# LOC_Os03g16950 (33 kDa secretory protein, putative, expressed), Oryza sativa

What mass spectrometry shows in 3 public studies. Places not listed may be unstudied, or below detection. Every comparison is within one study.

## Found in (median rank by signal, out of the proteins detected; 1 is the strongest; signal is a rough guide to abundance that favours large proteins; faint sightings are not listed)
* leaf (Oryza sativa with Magnaporthe oryzae)	#340 of 2300 (1 study)
* seedling	#650 of 4200 (1 study)
* shoot	#1200 of 4300 (1 study)
* shoot (Oryza sativa with Rhizoctonia solani)	#1300 of 4300 (1 study)

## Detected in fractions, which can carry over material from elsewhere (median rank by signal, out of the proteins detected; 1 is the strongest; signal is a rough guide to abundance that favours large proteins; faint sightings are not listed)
* shoot, extracellular vesicles (Oryza sativa with Rhizoctonia solani)	#23 of 3300 (1 study)
* shoot, extracellular vesicles	#250 of 3900 (1 study)